# catJ 3-oxoadipate CoA-transferase subunit B in Bordetella pertussis

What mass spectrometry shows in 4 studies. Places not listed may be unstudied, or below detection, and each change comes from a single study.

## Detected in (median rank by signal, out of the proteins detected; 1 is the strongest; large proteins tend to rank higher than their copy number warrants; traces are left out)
  cultured cells: no. 570 of 1500 (3 studies, 490 to 700)

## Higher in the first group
  Bordetella pertussis Tohama I cultured in Steiner-Scholte medium; hfq deletion vs wild type, both in iron-replete medium: 3.8x (n=4)
  Bordetella pertussis Tohama I cultured in Steiner-Scholte medium; iron-depleted vs iron-replete medium, wild type: 6x (n=4)